**TELO2-interacting protein 2 (TTI2), Homo sapiens**

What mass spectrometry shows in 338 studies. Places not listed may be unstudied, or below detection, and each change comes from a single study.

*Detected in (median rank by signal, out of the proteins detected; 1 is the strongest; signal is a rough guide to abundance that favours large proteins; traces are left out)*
HMC3 cells | no. 2500 of 8200 (1 study)
T2 cells | no. 1900 of 4700 (1 study)
lymphoma cell lines | no. 2700 of 9100 (1 study)
medulloblastoma | no. 2600 of 8200 (1 study)
medulloblastoma tumor | no. 2600 of 8300 (1 study)
K029A cells | no. 2400 of 6300 (1 study)
cancer-associated fibroblasts | no. 2500 of 6400 (1 study)
MEG-01 cells | no. 2700 of 7400 (1 study)
UM-UC-3 cells | no. 1800 of 3100 (1 study)
LM2 cells | no. 2700 of 7400 (1 study)
22Rv1 cells | no. 2600 of 6700 (3 studies, 2200 to 4200)
RC-K8 cells | no. 2900 of 7800 (1 study)
RT-112 cells | no. 1700 of 2600 (1 study)
melanoma cells | no. 2800 of 7400 (1 study)
cultured cancer cells | no. 3000 of 8300 (1 study)
A-498 cells | no. 2900 of 7400 (1 study)
MelJuSo cells | no. 2400 of 5000 (2 studies, 2300 to 2600)
HaCaT cells (Homo sapiens with Human alphaherpesvirus 1) | no. 2800 of 6600 (1 study)
cancer cell lines | no. 2900 of 6900 (2 studies, 1400 to 4500)
MEL202 R625G-DEG cells | no. 3200 of 7900 (1 study)
THP-1 macrophages (Homo sapiens with Vaccinia virus) | no. 3000 of 7200 (1 study)
OECM-1 cells | no. 2900 of 6700 (1 study)
THP-1 macrophages | no. 3100 of 7100 (1 study)
H1792 cells | no. 2000 of 2900 (1 study)
OVCAR-8 cells | no. 3000 of 6300 (2 studies, 2800 to 3100)
KM12SM cells | no. 3000 of 6700 (1 study)
NALM-6 cells | no. 3400 of 8100 (1 study)
Jurkat cells | no. 3100 of 6800 (11 studies, middle half 2600 to 4100)
embryonic stem cells | no. 3400 of 8100 (4 studies, 3100 to 4100)
KM12C cells | no. 3100 of 6800 (1 study)
colorectal cancer organoids | no. 3000 of 6200 (1 study)
giant cell tumor of bone cells | no. 3200 of 7000 (1 study)
iPSC-derived cardiomyocytes | no. 4100 of 11000 (1 study)
A2780 cells | no. 3400 of 7300 (3 studies, 3300 to 4200)
Ishikawa cells | no. 3300 of 6800 (1 study)
Merkel cell carcinoma xenograft tumor (Homo sapiens with Mus musculus) | no. 4100 of 11000 (1 study)
induced pluripotent stem cells | no. 3600 of 7800 (11 studies, middle half 3100 to 4200)
EA.hy926 cells | no. 3600 of 7900 (2 studies, 3000 to 4100)
A375R cells | no. 3000 of 5600 (1 study)
ES-2 cells | no. 2800 of 4800 (1 study)
OE33 cells | no. 3000 of 5500 (1 study)
T24 cells | no. 3600 of 7700 (2 studies, 3500 to 3700)
RKO cells | no. 3500 of 7100 (4 studies, 2200 to 3900)
patient-derived tumoroids | no. 3300 of 6600 (1 study)
iPSC-derived cardiomyocyte differentiation culture | no. 2700 of 4400 (1 study)
U1 cells (Homo sapiens with Human immunodeficiency virus 1) | no. 3300 of 6400 (1 study)
JeKo-1 cells | no. 3100 of 5500 (1 study)
OCI-AML3 cells | no. 2700 of 4300 (1 study)
blastocyst | no. 3200 of 5800 (1 study)
SK-MEL-147 cells | no. 3700 of 8000 (1 study)
HL-60 cells | no. 3100 of 5600 (2 studies, 2800 to 3400)
LS180 cells | no. 4400 of 11000 (1 study)
H9 embryonic stem cells | no. 2800 of 4600 (1 study)
HT-1080 cells | no. 3900 of 8500 (2 studies, 3300 to 4600)
neural progenitor cells | no. 3700 of 7500 (2 studies, 3500 to 3900)
LX-2 cells | no. 3600 of 7300 (2 studies, 2800 to 4500)
T47D cells | no. 3200 of 5700 (4 studies, 3000 to 4600)
SW480 cells | no. 3900 of 8200 (4 studies, 2800 to 5900)
HCT-15 cells | no. 3100 of 5400 (1 study)
NIH:OVCAR-3 cells | no. 3000 of 4900 (1 study)
SNU-C5 cells (Homo sapiens with Escherichia coli) | no. 4100 of 9100 (1 study)
H460 cells | no. 3500 of 6500 (1 study)
143B cells | no. 2900 of 4500 (1 study)
MDA-MB-231-LM2 cells | no. 3200 of 5600 (1 study)
K562 cells | no. 3600 of 7000 (16 studies, middle half 3200 to 3900)
JJN-3 cells | no. 4000 of 8400 (1 study)
U937 cells | no. 3600 of 6800 (2 studies, 3500 to 3700)
SW1463 cells | no. 4100 of 8600 (1 study)
pluripotent stem cells | no. 3300 of 5600 (1 study)
EBC-1 cells | no. 3700 of 7100 (1 study)
keratinocytes | no. 2900 of 4200 (1 study)
VCaP cells | no. 3700 of 7100 (1 study)
colon cancer cells | no. 3500 of 6100 (1 study)
A375 cells | no. 3500 of 6200 (10 studies, middle half 2700 to 3800)
KM12 cells | no. 3600 of 6700 (1 study)
foreskin fibroblasts | no. 4200 of 9000 (1 study)
MIA PaCa-2 cells | no. 3600 of 6500 (4 studies, 3100 to 4000)
A549 cells (Homo sapiens with Simian adenovirus Y25 with Severe acute respiratory syndrome coronavirus 2) | no. 3600 of 6400 (1 study)
prostate cancer cells | no. 4400 of 9600 (1 study)
HT-29 cells | no. 4100 of 8300 (4 studies, 3700 to 4300)
SW1990 cells | no. 3800 of 7000 (1 study)
Huh7 cells (Homo sapiens with MERS coronavirus) | no. 3700 of 6900 (1 study)
SNU-C5 cells | no. 4000 of 8000 (1 study)
HCT116 cells | no. 3700 of 6700 (17 studies, middle half 3000 to 4000)
SH-SY5Y cells | no. 4000 of 8000 (8 studies, middle half 3600 to 4300)
A673 cells | no. 3600 of 6300 (1 study)
HaCaT cells | no. 4200 of 8400 (3 studies, 3000 to 5200)
DLD-1 cells | no. 4400 of 9300 (2 studies, 4000 to 4800)
JHOC-5 cells | no. 3800 of 6900 (2 studies, 3400 to 4100)
U-87 MG cells | no. 4000 of 7900 (2 studies, 4000 to 4100)
MCF10A cells | no. 3900 of 7200 (5 studies, 2800 to 4500)
osteosarcoma cells | no. 3900 of 7100 (1 study)
NCI-H2030 cells | no. 4100 of 7900 (1 study)
MD55A3 cells | no. 4000 of 7700 (1 study)
Caco-2 cells (Homo sapiens with Severe acute respiratory syndrome coronavirus 2) | no. 3900 of 7400 (1 study)
Ramos cells | no. 3800 of 6700 (2 studies, 3500 to 4000)
KBM-7 cells | no. 4000 of 7500 (1 study)
U2OS cells | no. 4000 of 7400 (7 studies, 2500 to 5300)
HUVEC | no. 4300 of 8900 (2 studies, 3300 to 5400)
A549-ACE2 cells (Homo sapiens with Severe acute respiratory syndrome coronavirus 2) | no. 3700 of 6300 (1 study)
MOLT-4 cells | no. 3400 of 5600 (2 studies, 2900 to 4000)
glioma stem cells | no. 3900 of 7000 (1 study)
H1299 cells | no. 4000 of 7500 (2 studies, 3000 to 5000)
Huh7 cells (Homo sapiens with SARS coronavirus) | no. 3700 of 6500 (1 study)
SK-MEL-28 cells | no. 4800 of 11000 (1 study)
NT2-D1 cells | no. 3300 of 5000 (1 study)
1321N1 cells | no. 4800 of 11000 (1 study)
A549-ACE2 cells | no. 3700 of 6300 (1 study)
A549 cells | no. 4100 of 7700 (12 studies, middle half 3600 to 4400)
T-ALL cells | no. 4000 of 7500 (1 study)
NB1 cells | no. 4300 of 8300 (2 studies, 3900 to 4600)
NCI-H1568 cells | no. 4000 of 7200 (1 study)
SK-N-BE(2) cells | no. 3900 of 6800 (2 studies, 3700 to 4000)
GSC456 glioblastoma stem cells | no. 3900 of 7000 (1 study)
HMy2.C1R cells | no. 4100 of 7700 (1 study)
induced neurons | no. 4100 of 7600 (3 studies, 3300 to 5200)
SK-BR-3 cells | no. 3500 of 5600 (1 study)
HFFF-TERT fibroblasts (Homo sapiens with Vaccinia virus) | no. 4000 of 6900 (2 studies)
cervical squamous cell carcinoma cells | no. 3800 of 6300 (1 study)
OCI-AML2 cells | no. 3400 of 5200 (2 studies, 2700 to 4200)
MV4-11 cells | no. 4100 of 7400 (3 studies, 3900 to 4200)
PC-3 cells | no. 4100 of 7500 (4 studies, 2500 to 5900)
N/TERT keratinocytes | no. 3300 of 4700 (1 study)
SK-MEL-2 cells | no. 3900 of 6600 (1 study)
GAMG cells | no. 4100 of 7400 (1 study)
HFFF-TERT fibroblasts | no. 4000 of 6900 (2 studies)
THP-1 cells | no. 3800 of 6100 (7 studies, 3000 to 4200)
NCI-H929 cells | no. 4400 of 8500 (1 study)
OCI-Ly1 cells | no. 4300 of 7900 (1 study)
ME-1 cells | no. 3700 of 5800 (1 study)
AC16 cells | no. 3900 of 6500 (2 studies, 3600 to 4200)
urothelial cells (Homo sapiens with BK polyomavirus) | no. 4200 of 7500 (1 study)
TEX cells | no. 4000 of 6800 (1 study)
bone marrow mesenchymal stem cells | no. 4100 of 7100 (1 study)
urothelial cells | no. 4300 of 7500 (1 study)
trophectoderm-like cells | no. 4600 of 8600 (1 study)
KG-1 cells | no. 3800 of 6000 (1 study)
HEK293 cells | no. 4400 of 7700 (17 studies, middle half 4000 to 5000)
SCaBER cells | no. 3600 of 5400 (1 study)
BT-474 cells | no. 3800 of 5800 (4 studies, 3200 to 5200)
BLM cells | no. 4400 of 7700 (1 study)
BT-549 cells | no. 4200 of 7000 (3 studies, 2900 to 5200)
RCC4 cells | no. 4000 of 6300 (1 study)
telencephalic organoids | no. 3800 of 5900 (1 study)
iPSC-derived neurons | no. 4500 of 8100 (3 studies, 3200 to 5500)
PL-21 cells | no. 3800 of 5700 (1 study)
hESC-derived organoids | no. 4200 of 7200 (1 study)
Ewing sarcoma cells | no. 4300 of 7300 (1 study)
HEK293T cells | no. 4300 of 7300 (11 studies, middle half 3600 to 4400)
HAP1 cells | no. 4300 of 7200 (8 studies, middle half 3900 to 4700)
SW620 cells | no. 4100 of 6800 (3 studies, 3300 to 4400)
LPS141 cells | no. 4600 of 8200 (1 study)
Caco-2 cells | no. 4200 of 7100 (2 studies, 3900 to 4600)
SUM159PT cells | no. 3900 of 6000 (2 studies, 3800 to 4000)
PANC-1 cells | no. 4600 of 8400 (1 study)
HEL cells | no. 3800 of 5500 (1 study)
Calu-3 cells (Homo sapiens with Severe acute respiratory syndrome coronavirus 2) | no. 4400 of 7400 (3 studies, 4100 to 4800)
glioblastoma cells | no. 4800 of 8700 (2 studies, 4000 to 5500)
cholangiocytes | no. 4400 of 7500 (1 study)
A431 cells | no. 4500 of 7900 (1 study)
MCF-7 cells | no. 4600 of 7900 (8 studies, middle half 4300 to 5000)
hTERT RPE-1 cells | no. 4500 of 7800 (2 studies)
cultured breast cell line | no. 4300 of 6900 (1 study)
MDA-MB-231 cells | no. 4200 of 6600 (9 studies, middle half 3400 to 4800)
LNCaP AI cells | no. 4300 of 6700 (1 study)
Flp-In 293 cells | no. 4600 of 7700 (1 study)
LP-1 cells | no. 4700 of 8100 (1 study)
Calu-3 cells | no. 4500 of 7400 (2 studies, 4400 to 4600)
HepG2 cells | no. 4800 of 8200 (7 studies, 4000 to 5200)
EOL-1 cells | no. 4000 of 5900 (1 study)
Kasumi-1 cells | no. 4100 of 5900 (1 study)
SIG-M5 cells | no. 4000 of 5800 (1 study)
DU145 cells | no. 4100 of 6000 (1 study)
Huh7 cells | no. 4700 of 7900 (6 studies, 3900 to 5100)
RS4;11 cells | no. 4100 of 5800 (1 study)
MFM223 and MDA-MB-231 cells | no. 4500 of 6900 (1 study)
D283 Med cells | no. 5200 of 9600 (1 study)
AML cells | no. 4400 of 6600 (1 study)
iPSC-derived midbrain progenitor cells | no. 4400 of 6700 (1 study)
OV81.2 cells | no. 4600 of 7200 (1 study)
1BR3-hTERT cells | no. 4600 of 7400 (1 study)
MM.1S cells | no. 4700 of 7600 (2 studies, 4700 to 4800)
OPM-2 cells | no. 4900 of 8100 (1 study)
IMR-90 cells | no. 4700 of 7500 (1 study)
NCI-H1975 cells | no. 4900 of 7900 (1 study)
PSN1 cells | no. 5200 of 8900 (1 study)
brain endothelial cells | no. 5100 of 8500 (1 study)
HEK293 Flp-In cells | no. 5100 of 8400 (1 study)
CD8+ CAR-T cells | no. 4400 of 6400 (1 study)
MDA-MB-468 cells | no. 5200 of 8800 (2 studies, 4400 to 6100)
kidney endothelial cells | no. 5200 of 8500 (1 study)
embryoid bodies | no. 4800 of 7200 (1 study)
gastric cancer cell lines | no. 4900 of 7500 (1 study)
SEM cells | no. 5100 of 8100 (1 study)
QBI-293 cells | no. 4700 of 7000 (1 study)
osteoblasts | no. 4800 of 7100 (1 study)
KYSE-270 cells | no. 5200 of 8300 (1 study)
aortic endothelial cells | no. 5300 of 8600 (1 study)
BE(2)-C cells | no. 4900 of 7400 (1 study)
HFFF-TERT fibroblasts (Homo sapiens with human cytomegalovirus) | no. 4900 of 7300 (1 study)
293T cells | no. 5000 of 7600 (1 study)
293T cells (Homo sapiens with Severe acute respiratory syndrome coronavirus 2) | no. 5000 of 7600 (1 study)
A549 cells (Homo sapiens with Influenza A virus) | no. 5400 of 8800 (2 studies, 5300 to 5600)
SU.86.86 cells | no. 5200 of 7900 (1 study)
COR-L24 cells | no. 5400 of 8500 (1 study)
lung endothelial cells | no. 5400 of 8500 (1 study)
Huh7 cells (Homo sapiens with Severe acute respiratory syndrome coronavirus 2) | no. 5200 of 7600 (1 study)
fibroblasts | no. 5200 of 7600 (1 study)
HFFF-TERT fibroblasts (Homo sapiens with Human betaherpesvirus 5) | no. 5300 of 7800 (1 study)
cardiac endothelial cells | no. 5500 of 8400 (1 study)
iPSC-derived neuronal cells | no. 5300 of 7600 (1 study)
T-REx-293 cells | no. 5800 of 8900 (1 study)
kidney tubular epithelial cells | no. 5900 of 9200 (1 study)
LS1034 cells | no. 5500 of 7900 (1 study)
liver endothelial cells | no. 5700 of 8400 (1 study)
lentoid bodies | no. 5900 of 8700 (1 study)
blood outgrowth endothelial cells | no. 5700 of 8300 (1 study)
mobilized peripheral blood CD34+ cells | no. 5800 of 8300 (1 study)
endothelial colony forming cells | no. 5800 of 8300 (1 study)
NCI-H660 cells | no. 6200 of 9500 (1 study)
head and neck squamous cell carcinoma tumor | no. 6200 of 9200 (1 study)
iPSC-derived macrophages | no. 6400 of 9100 (1 study)

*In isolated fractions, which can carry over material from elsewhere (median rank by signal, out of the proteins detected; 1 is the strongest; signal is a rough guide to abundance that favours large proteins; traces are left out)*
SHEP21N cells, membranes | no. 930 of 3200 (1 study)

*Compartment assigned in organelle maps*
cytosol | NCI-H2009 cells, NCI-H727 cells, HEK293 cells, iNeurons
cytosol, including cytoskeleton | HCC827 cells, MCF7 cells, NCI-H322 cells, U251 cells

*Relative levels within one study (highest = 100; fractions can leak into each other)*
A375 cells 100, SK-MEL-3 cells 74, SK-MEL-1 cells 72, SH-4 cells 60, down to G-361 cells 45
HCT116 cells 100, U2OS cells 61, HEK293T cells 54, RPE1 cells 51
Hep3B cells 100, PH5CH hepatocytes 94, HLF cells 93, HLE cells 90, down to SNU-182 cells 41
SK-MEL-2 cells 100, SK-MEL-147 cells 91, K562 cells 88, Jurkat cells 83, down to MCF7 cells 46
PH5CM-LTb1 cells 100, PH5CH-LTm cells 87, Hep3B cells 79, PH5CH cells 74, down to SNU-182 cells 33

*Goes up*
adrenocortical tumour vs normal adrenal tissue [adrenal gland tissue from children]: 1.6× (n=32)
EBV infection (2 days) vs uninfected [primary B cells isolated from human peripheral blood and cultured]: 2× (n=3)
EBV infection (4 days) vs uninfected [primary B cells isolated from human peripheral blood and cultured]: 2.9× (n=3)
EBV infection (7 days) vs uninfected [primary B cells isolated from human peripheral blood and cultured]: 2.8× (n=3)
EBV infection (14 days) vs uninfected [primary B cells isolated from human peripheral blood and cultured]: 2.3× (n=3)
EBV infection (28 days) vs uninfected [primary B cells isolated from human peripheral blood and cultured]: 2.1× (n=3)
SARS-CoV-2 infection (24 h) vs mock [human Calu-3 cells]: 1.4× (n=3)
iPSC 201B7 vs parental dermal fibroblasts [human induced pluripotent stem cells 201B7 vs human dermal fibroblasts HDF1388 in culture]: 2.4× (n=3)
chronic BRAF-inhibitor resistant vs parental, both DMSO-treated [human K029A melanoma cells]: 2.1× (n=3)
imatinib-resistant ImR vs parental K562, both drug-free [human K562 chronic myeloid leukemia cells and their imatinib-resistant derivative ImR]: 1.9× (n=4)
large cell neuroendocrine carcinoma vs adenocarcinoma [early-stage non-small cell lung cancer tumours]: 1.5× (n=10)

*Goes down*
6 Gy irradiation (48 h) vs untreated, in PBRM1 knockout cells [human 1BR3-hTERT immortalized fibroblasts]: 1.4× (n=2)
dBET6-resistant vs parental [human A1847 ovarian cancer cells]: 2.1× (n=4)
thalidomide-degrader-resistant vs parental [human A1847 ovarian cancer cells]: 2.3× (n=4)
day 120 vs day 0 of differentiation [human cerebral organoids derived from stem cells]: 1.9× (n=4)
cortical organoids (IDMA medium) vs undifferentiated iPSCs [10-week cortical organoids differentiated from human induced pluripotent stem cells vs human induced pluripotent stem cells (UCLiOO017-A-1 line)]: quantified only in iPSC (n=3)
LIN28B siRNA vs non-targeting control siRNA [human Daoy medulloblastoma cells]: 1.6× (n=3)
14 days of differentiation (PBS) vs undifferentiated [human neural stem cells differentiated in culture for 14 days vs human neural stem cells in culture]: 1.5× (n=3)
embryoid body differentiation vs undifferentiated stem cells [embryoid bodies differentiated from human HS980 embryonic stem cells vs human HS980 embryonic stem cells]: 1.3× (n=3)
polychromatophilic stage vs late basophilic stage [FACS-sorted erythroid cells from in vitro differentiation of human CD34+ hematopoietic stem and progenitor cells]: 1.7× (n=4)
gefitinib-resistant HCC827/GR vs parental HCC827 [human HCC827 lung adenocarcinoma cells]: 2.3× (n=3)
cysteine-free medium vs complete medium (24 h) [human HEK293T cells]: 1.6× (n=4)
MLN4924 vs DMSO in cysteine-free medium [human HEK293T cells]: 1.7× (n=4)
PHD2 and GSTP1 double knockout vs control [human HT29 colorectal cancer cells]: 1.6× (n=3)
DMAG-17 (3 days) vs untreated [proliferative early-passage human IMR90 lung fibroblasts]: 2.5× (n=3)
induced hepatocytes vs iPSCs, both control [induced hepatocytes differentiated from human iPSCs in culture vs human induced pluripotent stem cells]: quantified only in iPSC control (n=5)
Ngn2-induced neurons (18 days) vs hiPSCs [human hiPSC-derived Ngn2-induced neurons vs human hiPSCs]: 2.5× (n=2)
day 4 vs day 0 of neuronal differentiation [H9 human embryonic stem cells differentiating into induced neurons by NGN2 induction]: 1.4× (n=2)
day 6 vs day 0 of neuronal differentiation [H9 human embryonic stem cells differentiating into induced neurons by NGN2 induction]: 1.4× (n=2)
day 8 vs day 0 of neuronal differentiation [H9 human embryonic stem cells differentiating into induced neurons by NGN2 induction]: 1.5× (n=2)
day 10 vs day 0 of neuronal differentiation [H9 human embryonic stem cells differentiating into induced neurons by NGN2 induction]: 1.6× (n=2)
day 12 vs day 0 of neuronal differentiation [H9 human embryonic stem cells differentiating into induced neurons by NGN2 induction]: 1.7× (n=2)
9 days of differentiation vs undifferentiated iPSCs [human iPSC-derived NGN2-induced glial-free excitatory neurons (igNeurons) differentiated from iPSCs]: 2.3× (n=3)
day 40 neurons vs undifferentiated iPSCs [human iPSC-derived NGN2-induced glial-free excitatory neurons (igNeurons) differentiated from iPSCs]: 3.8× (n=3)
day 7 of neuronal induction vs undifferentiated iPSCs [human iPSC-derived cells carrying doxycycline-inducible NGN2, cultured feeder-free]: 1.8× (n=3)
day 14 of neuronal induction vs undifferentiated iPSCs [human iPSC-derived cells carrying doxycycline-inducible NGN2, cultured feeder-free]: 1.5× (n=3)
day 17 of differentiation vs day 0 [human induced pluripotent stem cells differentiated into keratinocytes in culture]: 2.2× (n=5)
day 3 of neuronal differentiation vs undifferentiated iPSCs [human KOLF2.1J iPSCs differentiated into neurons in culture]: 1.6× (n=5)
day 7 of neuronal differentiation vs undifferentiated iPSCs [human KOLF2.1J iPSCs differentiated into neurons in culture]: 2.4× (n=5)
day 10 of neuronal differentiation vs undifferentiated iPSCs [human KOLF2.1J iPSCs differentiated into neurons in culture]: 2.1× (n=5)
day 14 of neuronal differentiation vs undifferentiated iPSCs [human KOLF2.1J iPSCs differentiated into neurons in culture]: 1.7× (n=5); this study has 2 more such comparisons
day 4 of differentiation vs day 0 iPSCs [human Ff-I01 iPSCs differentiated into hepatocyte-like cells in 2D culture]: 1.8× (n=2)
day 7 of differentiation vs day 0 iPSCs [human Ff-I01 iPSCs differentiated into hepatocyte-like cells in 2D culture]: 3.1× (n=3)
day 9 of differentiation vs day 0 iPSCs [human Ff-I01 iPSCs differentiated into hepatocyte-like cells in 2D culture]: 2.9× (n=3)
day 11 of differentiation vs day 0 iPSCs [human Ff-I01 iPSCs differentiated into hepatocyte-like cells in 2D culture]: 3.9× (n=3); this study has 3 more such comparisons
PMA vs untreated, in SNORD98-inactivated cells [human K562 cells with SNORD98 gene inactivated]: quantified only in SNORD98 KO untreated (n=4)
PMA vs untreated, in SNORD91A-inactivated cells [human K562 cells with SNORD91A gene inactivated]: 1.7× (n=4)
differentiation day 4 (96 h) vs proliferating myoblasts (day -1) [immortalized human KM155C25 skeletal muscle satellite cells]: 1.3× (n=3)
LNCaP prostate cancer cells vs benign RWPE-1 cells, both in MEM [human LNCaP prostate cancer cells vs human RWPE-1 benign prostate epithelial cells]: 1.7× (n=3)
day 15 of differentiation vs day 0, wild type [human LUHMES cells differentiated towards neurons in culture]: 1.9× (n=3)
tamoxifen-resistant (TAMR) vs parental, both serum-starved and unstimulated [human MCF7 breast cancer cells]: 1.6× (n=3)
palbociclib (7 days) vs DMSO, in serum-containing medium [human MDA-MB-231 breast cancer cells]: 1.3× (n=2)
palbociclib (7 days) vs DMSO, serum-free medium for the last 24 h [human MDA-MB-231 breast cancer cells]: 1.4× (n=3)
day 59 duct-like organoids vs day 13 pancreatic progenitors [pancreatic cells differentiated in vitro from human embryonic stem cell line HUES8]: 1.6× (n=3)
500 nM brequinar (7 days) vs DMSO [human PaTu-8902 pancreatic cancer cells]: 1.4× (n=3)
5 uM brequinar (7 days) vs DMSO [human PaTu-8902 pancreatic cancer cells]: 1.5× (n=3)
doxycycline-induced EWSR1-FLI1 knockdown vs untreated [human RD-ES Ewing sarcoma cells with doxycycline-inducible EWSR1-FLI1 shRNA]: 2.5× (n=3)
10 µM TBBPA vs DMSO (8 days) [in vitro differentiated human SGBS adipocytes]: 1.9× (n=4)
retinoic acid then retinoic acid plus TPA in 10% FBS for 6 days vs undifferentiated [human SH-SY5Y neuroblastoma cells]: 1.9× (n=3)
differentiation for 10 days vs undifferentiated, wild type [human SH-SY5Y neuroblastoma cells]: 1.7× (n=3)
hypoxia vs normoxia, both at pH 6.4 [human SW1222 colorectal cancer cells]: 1.5× (n=3)
day 60 vs day 40 [intact dorsal forebrain-enriched telencephalic organoids grown from human H9 embryonic stem cells]: 1.3× (n=3)
Semliki Forest virus infection vs mock [human THP-1 cells]: 1.7× (n=4)
PMA-differentiated M0 macrophages vs undifferentiated THP-1 monocytes [PMA-differentiated human THP-1 macrophages vs human THP-1 cells]: 1.7× (n=3)

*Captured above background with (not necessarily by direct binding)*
RPAP3 BioID vs EGFP BioID, starvation [streptavidin pull-downs of BioID-labelled proteins from human Flp-In T-REx 293 cells]: quantified only in RPAP3 starved (n=3)
APEX2-ULK1 vs APEX2 alone, both with non-targeting siRNA [APEX2 proximity-labelling streptavidin pull-downs from human HEK293 Flp-In T-REx cells]: 4.2× (n=3)
APEX2-ULK1 vs APEX2 alone, both with FIP200 siRNA [APEX2 proximity-labelling streptavidin pull-downs from human HEK293 Flp-In T-REx cells]: 3.6× (n=3)
StcE E447D pull-down vs unenriched lysate [StcE E447D mucin pull-downs from human K562 leukemia cell lysate vs human K562 leukemia cell lysate]: 10× (n=3)

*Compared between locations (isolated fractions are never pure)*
membrane/organelle fraction vs cytosol, resting cells [Homo sapiens CD4+ T cells]: 2.2× lower (n=3)
foreskin fibroblasts vs H9 embryonic stem cells [Homo sapiens]: 1.5× lower (n=3)